## Metabolites and lipids detected in human pancreatic cancer cell lines

This page covers untreated pancreatic cancer cell lines, nearly all from ductal adenocarcinoma, which usually carries KRAS mutations. A small number derive from other pancreatic tumours, such as neuroendocrine carcinoma. Polar metabolites and lipids were measured by LC-MS.

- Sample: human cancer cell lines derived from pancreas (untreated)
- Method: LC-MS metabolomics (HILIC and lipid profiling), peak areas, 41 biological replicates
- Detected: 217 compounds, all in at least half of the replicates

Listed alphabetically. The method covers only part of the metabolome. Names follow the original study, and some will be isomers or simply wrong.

- 1-Methylnicotinamide
- 2'-Deoxyadenosine
- 2'-Deoxycytidine
- 2-Aminoadipic acid
- 2-Hydroxybutyric acid
- 2-Hydroxyglutaric acid
- 2-Oxoglutaric acid
- 3-Methyladipic acid or Pimelic acid
- 3-Phosphoglyceric acid
- 4-Pyridoxic acid
- 5-Hydroxyindoleacetic acid
- 6-Phosphogluconic acid
- Acetylcholine
- Acetylglycine
- Aconitic acid
- Adenine
- Adenosine
- Adipic acid
- Alanine
- Allantoin
- AMP
- Anserine
- Anthranilic acid
- Arginine
- Asparagine
- Aspartic acid
- beta-Alanine
- Betaine
- Butyrylcarnitine or Isobutyrylcarnitine
- cAMP
- CAR 12:0
- CAR 14:0
- CAR 16:0
- CAR 18:0
- CAR 18:1
- CAR 20:4
- CAR 2:0
- CAR 3:0
- CAR 3:0;DC
- CAR 6:0
- Carnitine
- Carnosine
- CE 14:0
- CE 16:0
- CE 16:1
- CE 18:0
- CE 18:1
- CE 18:2
- CE 18:3
- CE 20:3
- CE 20:4
- CE 20:5
- CE 22:6
- Choline
- Citric acid
- Citrulline
- CMP
- Creatine
- Creatinine
- Cystathionine
- Cytidine
- dCMP
- DG 34:1
- DG 34:2
- DG 36:1
- DG 36:2
- Dihydroxyacetone phosphate or Glyceraldehyde 3-phosphate
- Dimethylglycine
- Erythrose 4-phosphate
- Fumaric acid or Maleic acid or 2-Oxoisovaleric acid
- GABA
- Gamma-butyrobetaine
- Glucuronic acid
- Glutamic acid
- Glutamine
- Glutathione
- Glutathione disulfide
- Glycerol 3-phosphate
- Glycerophosphocholine
- Glycine
- Glycodeoxycholic acid or Glycochenodeoxycholic acid
- GMP
- Guanosine
- Heptanoylcarnitine
- Hexose
- Hexose phosphate
- Hippuric acid
- Histidine
- Homocysteine
- Hydroxyproline
- Hypoxanthine
- Inosine
- Inositol
- Isocitric acid
- Isoleucine
- Kynurenic acid
- Kynurenine
- Lactic acid
- Leucine
- LPC 14:0
- LPC 16:0
- LPC 16:1
- LPC 18:0
- LPC 18:1
- LPC 18:2
- LPC 20:3
- LPC 20:4
- LPC 22:6
- LPE 16:0
- LPE 18:0
- LPE 18:1
- LPE 20:4
- LPE 22:6
- Lysine
- Malic acid
- Malondialdehyde
- Methionine
- Methionine sulfoxide
- N-Carbamoyl-beta-alanine
- NAD+
- NADP+
- Nicotinamide
- NMMA
- Ornithine
- Oxalic acid
- Pantothenic acid
- PC 32:0
- PC 32:1
- PC 32:2
- PC 34:1
- PC 34:2
- PC 34:3
- PC 34:4
- PC 36:1
- PC 36:2
- PC 36:3
- PC 36:4
- PC 38:2
- PC 38:4
- PC 38:5
- PC 38:6
- PC 40:6
- Phenylalanine
- Phosphocreatine
- Phosphoenolpyruvic acid
- Proline
- Putrescine
- Pyroglutamic acid
- Ribose 5-phosphate or Ribulose 5-phosphate
- S-Adenosylhomocysteine
- Sarcosine
- Serine
- Serotonin
- SM 34:1;O2
- SM 34:2;O2
- SM 40:1;O2
- SM with a 14:0 acyl chain
- SM with a 18:0 acyl chain
- SM with a 18:1 acyl chain
- SM with a 18:2 acyl chain
- SM with a 22:1 acyl chain
- SM with a 24:0 acyl chain
- SM with a 24:1 acyl chain
- Sorbitol
- Succinic acid or Methylmalonic acid
- Symmetric dimethylarginine or Asymmetric dimethylarginine
- Taurine
- Taurocholic acid
- Taurodeoxycholic acid or Taurochenodeoxycholic acid
- TG 46:0
- TG 46:1
- TG 46:2
- TG 48:0
- TG 48:1
- TG 48:2
- TG 48:3
- TG 50:0
- TG 50:1
- TG 50:2
- TG 50:3
- TG 52:1
- TG 52:2
- TG 52:3
- TG 52:4
- TG 52:5
- TG 54:1
- TG 54:2
- TG 54:3
- TG 54:4
- TG 54:5
- TG 54:6
- TG 54:7
- TG 56:2
- TG 56:3
- TG 56:4
- TG 56:5
- TG 56:6
- TG 56:7
- TG 56:8
- TG 58:6
- TG 58:7
- TG 58:8
- Thiamine
- Threonine
- Thymidine
- Thymine
- Tryptophan
- Tyrosine
- UDP-galactose or UDP-glucose
- UMP
- Uracil
- Uric acid
- Uridine
- Valerylcarnitine or Isovalerylcarnitine or 2-Methylbutyroylcarnitine
- Valine
- Xanthine
- Xanthosine

The panel covers central carbon and amino acid metabolism, nucleotides, glutathione and a wide array of triglycerides and phospholipids. Serum-derived compounds such as bile acids may reflect the culture medium and not synthesis by the cells.